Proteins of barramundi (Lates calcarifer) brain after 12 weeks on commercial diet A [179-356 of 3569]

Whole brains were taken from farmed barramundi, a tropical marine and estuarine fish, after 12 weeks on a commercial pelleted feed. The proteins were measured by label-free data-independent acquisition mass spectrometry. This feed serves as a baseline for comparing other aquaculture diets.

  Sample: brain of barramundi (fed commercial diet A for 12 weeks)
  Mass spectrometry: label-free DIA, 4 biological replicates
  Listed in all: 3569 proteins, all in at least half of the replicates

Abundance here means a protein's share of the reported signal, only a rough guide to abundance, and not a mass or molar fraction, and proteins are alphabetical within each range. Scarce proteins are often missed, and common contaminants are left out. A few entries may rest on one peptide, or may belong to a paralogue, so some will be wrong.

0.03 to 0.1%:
{"id": "A0A4W6BPE8", "protein": "Myosin binding protein Cb"}
{"id": "A0A4W6BWP4", "protein": "Cystatin fetuin-A-type domain-containing protein"}
{"id": "A0A4W6BXE7", "protein": "Guanine nucleotide-binding protein subunit alpha"}
{"id": "A0A4W6BXM0", "protein": "Sodium/potassium-transporting ATPase subunit alpha"}
{"id": "A0A4W6BXM1", "protein": "Non-selective voltage-gated ion channel VDAC3"}
{"id": "A0A4W6C080", "protein": "Microtubule-associated protein 1Aa"}
{"id": "A0A4W6C9P4", "protein": "Glutamate receptor"}
{"id": "A0A4W6CLA0", "protein": "Trimeric autotransporter adhesin YadA-like head domain-containing protein"}
{"id": "A0A4W6CPM8", "protein": "Uncharacterized protein"}
{"id": "A0A4W6CU90", "protein": "Pyruvate dehydrogenase E1 component subunit alpha (EC 1.2.4.1)"}
{"id": "A0A4W6D5Y4", "protein": "Ig-like domain-containing protein"}
{"id": "A0A4W6DX62", "protein": "Uncharacterized protein"}
{"id": "A0A4W6E5T8", "protein": "Calcium-transporting ATPase (EC 7.2.2.10)"}
{"id": "A0A4W6EGV8", "protein": "Malate dehydrogenase, mitochondrial (EC 1.1.1.37)"}
{"id": "A0A4W6EU56", "protein": "Ubiquitin-like modifier activating enzyme 1"}
{"id": "A0A4W6F0T3", "protein": "Synapsin IIb"}
{"id": "A0A4W6F648", "protein": "Apolipoprotein M"}
{"id": "A0A4W6FBQ3", "protein": "Uncharacterized protein"}
{"id": "A0A4W6FFU6", "protein": "Calcium-transporting ATPase (EC 7.2.2.10)"}
{"id": "A0A4W6FLD5", "protein": "Ig-like domain-containing protein"}
{"id": "A0A4W6FM57", "protein": "High mobility group box 1a"}
{"id": "A0A4W6FZX0", "protein": "Pyruvate dehydrogenase E1 subunit alpha 1b"}
{"id": "ACAT1", "protein": "acetyl-CoA C-acetyltransferase (EC 2.3.1.9)"}
{"id": "actb2", "protein": "Beta-actin"}
{"id": "ACTR1A", "protein": "Actin related protein 1B"}
{"id": "ADD3", "protein": "Adducin 3 (gamma) a"}
{"id": "ALDH2", "protein": "Aldehyde dehydrogenase 2 family member, tandem duplicate 2"}
{"id": "ALDH5A1", "protein": "Succinate-semialdehyde dehydrogenase (EC 1.2.1.24)"}
{"id": "ALDH6A1", "protein": "methylmalonate-semialdehyde dehydrogenase (CoA acylating) (EC 1.2.1.27)"}
{"id": "anxa13", "protein": "Annexin"}
{"id": "AP1G1", "protein": "AP-1 complex subunit gamma"}
{"id": "AP2A1", "protein": "AP-2 complex subunit alpha"}
{"id": "AP2M1", "protein": "AP-2 complex subunit mu"}
{"id": "AP2S1", "protein": "AP complex subunit sigma"}
{"id": "apoeb", "protein": "Apolipoprotein Eb"}
{"id": "AQP1", "protein": "Aquaporin 1a (Colton blood group), tandem duplicate 1"}
{"id": "ARF5", "protein": "ADP-ribosylation factor 5"}
{"id": "ARPC1B", "protein": "Actin-related protein 2/3 complex subunit"}
{"id": "ARPC2", "protein": "Arp2/3 complex 34 kDa subunit"}
{"id": "ATP1B1", "protein": "Sodium/potassium-transporting ATPase subunit beta"}
{"id": "ATP2A3", "protein": "Calcium-transporting ATPase (EC 7.2.2.10)"}
{"id": "ATP5F1D", "protein": "ATP synthase F1 subunit delta"}
{"id": "atp5if1b", "protein": "ATPase inhibitor, mitochondrial (ATP synthase F1 subunit epsilon)"}
{"id": "atp5l", "protein": "ATP synthase subunit"}
{"id": "ATP5PB", "protein": "ATP synthase subunit b"}
{"id": "ATP5PO", "protein": "ATP synthase subunit O, mitochondrial (Oligomycin sensitivity conferral protein)"}
{"id": "ATP6V0A1", "protein": "V-type proton ATPase subunit a"}
{"id": "ATP6V0D1", "protein": "V-type proton ATPase subunit"}
{"id": "ATP6V1B2", "protein": "Vacuolar proton pump subunit B (V-ATPase subunit B) (Vacuolar proton pump subunit B)"}
{"id": "ATP6V1D", "protein": "V-type proton ATPase subunit D (V-type proton ATPase subunit d) (Vacuolar proton pump subunit D)"}
{"id": "ATP6V1H", "protein": "V-type proton ATPase subunit H"}
{"id": "BCAN", "protein": "Brevican"}
{"id": "c9", "protein": "Complement component C9"}
{"id": "CADM1", "protein": "Cell adhesion molecule 1a"}
{"id": "CALB2", "protein": "Calbindin 2b (Calretinin)"}
{"id": "CAP1", "protein": "Adenylyl cyclase-associated protein"}
{"id": "CBR1", "protein": "carbonyl reductase (NADPH) (EC 1.1.1.184)"}
{"id": "CCT2", "protein": "T-complex protein 1 subunit beta (CCT-beta)"}
{"id": "COTL1", "protein": "Coactosin-like F-actin binding protein 1 (Coactosin-like protein)"}
{"id": "CRABP1", "protein": "Cellular retinoic acid-binding protein 1a"}
{"id": "DCTN1", "protein": "Dynactin subunit 1"}
{"id": "DLD", "protein": "Dihydrolipoyl dehydrogenase (EC 1.8.1.4)"}
{"id": "DNM1", "protein": "Interferon-induced GTP-binding protein Mx (EC 3.6.5.5) (Interferon-inducible Mx protein)"}
{"id": "DPP3", "protein": "Dipeptidyl peptidase 3 (EC 3.4.14.4) (Dipeptidyl aminopeptidase III) (Dipeptidyl peptidase III)"}
{"id": "DPYSL4", "protein": "Dihydropyrimidinase like 4"}
{"id": "EEF1G", "protein": "Elongation factor 1-gamma (Eukaryotic translation elongation factor 1 gamma)"}
{"id": "EEF2", "protein": "Eukaryotic translation elongation factor 2b"}
{"id": "FABP3", "protein": "Fatty acid binding protein 3, muscle and heart"}
{"id": "fabp4a", "protein": "Fatty acid binding protein 4a"}
{"id": "fetub", "protein": "Fetuin B"}
{"id": "FLOT2", "protein": "Flotillin"}
{"id": "FSCN1", "protein": "Fascin"}
{"id": "GJA1", "protein": "Gap junction protein"}
{"id": "GLS", "protein": "glutaminase (EC 3.5.1.2)"}
{"id": "glud1b", "protein": "Glutamate dehydrogenase"}
{"id": "gna11b", "protein": "Guanine nucleotide-binding protein subunit alpha"}
{"id": "gnav1", "protein": "Guanine nucleotide binding protein (G protein) alpha v1"}
{"id": "GPR37L1", "protein": "G-protein coupled receptor 37-like 1"}
{"id": "HNRNPAB", "protein": "Heterogeneous nuclear ribonucleoprotein A/Ba"}
{"id": "HSP90B1", "protein": "Heat shock protein 90, beta (grp94), member 1"}
{"id": "HSPA4", "protein": "Heat shock protein 4a"}
{"id": "HSPD1", "protein": "60 kDa heat shock protein, mitochondrial (EC 5.6.1.7) (60 kDa chaperonin) (Chaperonin 60) (Heat shock protein 60)"}
{"id": "IDH1", "protein": "Isocitrate dehydrogenase"}
{"id": "IDH3A", "protein": "Isocitrate dehydrogenase"}
{"id": "LDHA", "protein": "L-lactate dehydrogenase (EC 1.1.1.27)"}
{"id": "lgals2a", "protein": "Galectin"}
{"id": "LGALSL", "protein": "Galectin"}
{"id": "LOC108873033", "protein": "Microtubule-associated protein"}
{"id": "LOC108882184", "protein": "Synaptophysin"}
{"id": "LOC108882197", "protein": "peptidylprolyl isomerase (EC 5.2.1.8)"}
{"id": "LOC108882397", "protein": "Nucleoside diphosphate kinase B (EC 2.7.4.6)"}
{"id": "LOC108885766", "protein": "trypsin (EC 3.4.21.4)"}
{"id": "LOC108886836", "protein": "Endophilin-A1"}
{"id": "LOC108888036", "protein": "CRAL-TRIO domain-containing protein"}
{"id": "LOC108889145", "protein": "DNA-(apurinic or apyrimidinic site) lyase (EC 4.2.99.18) (40S ribosomal protein S3)"}
{"id": "LOC108890559", "protein": "Synaptophysin"}
{"id": "LOC108890799", "protein": "Cytochrome c-1"}
{"id": "LOC108891005", "protein": "Complement C1q-like protein 4"}
{"id": "LOC108891007", "protein": "Complement C1q-like protein 4"}
{"id": "LOC108892277", "protein": "Serine/threonine-protein phosphatase (EC 3.1.3.16)"}
{"id": "LOC108892780", "protein": "Uncharacterized protein LOC108892780"}
{"id": "LOC108893295", "protein": "Lissencephaly-1 homolog"}
{"id": "LOC108894940", "protein": "Cytochrome b-c1 complex subunit 2, mitochondrial (Ubiquinol-cytochrome c reductase core protein 2a)"}
{"id": "LOC108896145", "protein": "Tubulin beta chain"}
{"id": "LOC108901386", "protein": "small monomeric GTPase (EC 3.6.5.2)"}
{"id": "LOC108903072", "protein": "Thioredoxin"}
{"id": "MAPK1", "protein": "Mitogen-activated protein kinase (EC 2.7.11.24)"}
{"id": "MAPK3", "protein": "Mitogen-activated protein kinase (EC 2.7.11.24)"}
{"id": "MGLL", "protein": "Monoglyceride lipase"}
{"id": "MIF", "protein": "Macrophage migration inhibitory factor (EC 5.3.2.1) (EC 5.3.3.12) (L-dopachrome isomerase) (L-dopachrome tautomerase) (Phenylpyruvate tautomerase)"}
{"id": "MTPN", "protein": "Myotrophin"}
{"id": "napba", "protein": "N-ethylmaleimide-sensitive factor attachment protein, beta a"}
{"id": "NDRG2", "protein": "Protein NDRG2"}
{"id": "NDUFS1", "protein": "NADH-ubiquinone oxidoreductase 75 kDa subunit, mitochondrial"}
{"id": "NNT", "protein": "proton-translocating NAD(P)(+) transhydrogenase (EC 7.1.1.1)"}
{"id": "NPEPPS", "protein": "Aminopeptidase (EC 3.4.11.-)"}
{"id": "NUTF2", "protein": "Nuclear transport factor 2 (NTF-2)"}
{"id": "PDIA3", "protein": "Protein disulfide-isomerase (EC 5.3.4.1)"}
{"id": "PDXP", "protein": "Pyridoxal (pyridoxine, vitamin B6) phosphatase (Pyridoxal phosphate phosphatase)"}
{"id": "PFKP", "protein": "ATP-dependent 6-phosphofructokinase (ATP-PFK) (Phosphofructokinase) (EC 2.7.1.11) (Phosphohexokinase)"}
{"id": "PGM2", "protein": "Phosphoglucomutase-2"}
{"id": "PLPBP", "protein": "Pyridoxal phosphate homeostasis protein (PLP homeostasis protein) (Proline synthase co-transcribed bacterial homolog protein)"}
{"id": "PLXNA3", "protein": "Plexin A3"}
{"id": "ppiab", "protein": "Peptidyl-prolyl cis-trans isomerase (PPIase) (EC 5.2.1.8)"}
{"id": "PPP2CA", "protein": "Serine/threonine-protein phosphatase (EC 3.1.3.16)"}
{"id": "PPP2R1B", "protein": "Protein phosphatase 2 scaffold subunit Abeta"}
{"id": "PPP3CA", "protein": "Serine/threonine-protein phosphatase (EC 3.1.3.16)"}
{"id": "PRDX1", "protein": "Peroxiredoxin-1 (EC 1.11.1.24)"}
{"id": "proza", "protein": "Protein Z, vitamin K-dependent plasma glycoprotein a"}
{"id": "PSMC6", "protein": "Proteasome 26S subunit, ATPase 6"}
{"id": "PSMD2", "protein": "26S proteasome non-ATPase regulatory subunit 2"}
{"id": "RAB11A", "protein": "RAB11a, member RAS oncogene family"}
{"id": "RAB1B", "protein": "RAB1A, member RAS oncogene family a"}
{"id": "rab3b", "protein": "Ras-related protein Rab-3"}
{"id": "RAC1", "protein": "Rac family small GTPase 1b"}
{"id": "RAN", "protein": "GTP-binding nuclear protein Ran"}
{"id": "rhoab", "protein": "Ras homolog family, member Ab (Rho-related GTP-binding protein RhoA-B)"}
{"id": "RPS13", "protein": "Small ribosomal subunit protein uS15 (40S ribosomal protein S13)"}
{"id": "RPS25", "protein": "40S ribosomal protein S25"}
{"id": "rps27a", "protein": "Ubiquitin-ribosomal protein eS31 fusion protein"}
{"id": "RPS3A", "protein": "Small ribosomal subunit protein eS1"}
{"id": "rtn3", "protein": "Reticulon"}
{"id": "rtn4a", "protein": "Reticulon"}
{"id": "SARS1", "protein": "serine--tRNA ligase (EC 6.1.1.11) (Seryl-tRNA synthetase)"}
{"id": "SDHA", "protein": "Succinate dehydrogenase [ubiquinone] flavoprotein subunit, mitochondrial (EC 1.3.5.1)"}
{"id": "septin3", "protein": "Neuronal-specific septin-3 isoform X2 (Septin 3)"}
{"id": "SEPTIN6", "protein": "Septin"}
{"id": "serpinc1", "protein": "Antithrombin-III"}
{"id": "SH3BGRL3", "protein": "SH3 domain-binding glutamic acid-rich-like protein 3"}
{"id": "slc12a5a", "protein": "Solute carrier family 12 member 5 isoform X3 (Solute carrier family 12 member 5a)"}
{"id": "slc25a22a", "protein": "Mitochondrial glutamate carrier 1 (Glutamate/H(+) symporter 1) (Solute carrier family 25 member 22)"}
{"id": "SLC44A2", "protein": "Choline transporter-like protein"}
{"id": "SLC6A1", "protein": "Transporter"}
{"id": "smtla", "protein": "Somatolactin alpha"}
{"id": "SNX13", "protein": "Sorting nexin 13"}
{"id": "SPTAN1", "protein": "Spectrin alpha, non-erythrocytic 1"}
{"id": "SQOR", "protein": "Sulfide quinone oxidoreductase (Sulfide:quinone oxidoreductase, mitochondrial)"}
{"id": "STAG1", "protein": "Cohesin subunit SA (SCC3 homolog) (Stromal antigen)"}
{"id": "STMN1", "protein": "Stathmin"}
{"id": "STX1B", "protein": "Syntaxin-1B"}
{"id": "STXBP6", "protein": "Syntaxin binding protein 6 (amisyn), like"}
{"id": "SUCLA2", "protein": "Succinate--CoA ligase"}
{"id": "SYN2", "protein": "Synapsin IIa"}
{"id": "SYNGR3", "protein": "Synaptogyrin 3a"}
{"id": "synm", "protein": "Synemin"}
{"id": "SYT1", "protein": "Synaptotagmin"}
{"id": "SYT2", "protein": "Synaptotagmin 2 (Synaptotagmin-2 isoform X1)"}
{"id": "TNC", "protein": "Tenascin Cb"}
{"id": "TPPP", "protein": "Tubulin polymerization promoting protein (Tubulin polymerization-promoting protein isoform X2)"}
{"id": "TPPP2", "protein": "Tubulin polymerization-promoting protein family member 2"}
{"id": "TPT1", "protein": "Translationally-controlled tumor protein homolog (Tumor protein, translationally-controlled 1)"}
{"id": "TUFM", "protein": "Elongation factor Tu, mitochondrial"}
{"id": "TXNDC17", "protein": "Thioredoxin domain-containing protein 17"}
{"id": "UQCRC1", "protein": "Ubiquinol-cytochrome c reductase core protein 1"}
{"id": "UQCRC2", "protein": "Cytochrome b-c1 complex subunit 2, mitochondrial (Ubiquinol-cytochrome c reductase core protein 2b)"}
{"id": "UQCRFS1", "protein": "Ubiquinol-cytochrome c reductase, Rieske iron-sulfur polypeptide 1"}
{"id": "VCP", "protein": "Transitional endoplasmic reticulum ATPase (EC 3.6.4.6) (Valosin-containing protein)"}
{"id": "VDAC3", "protein": "Non-selective voltage-gated ion channel VDAC3"}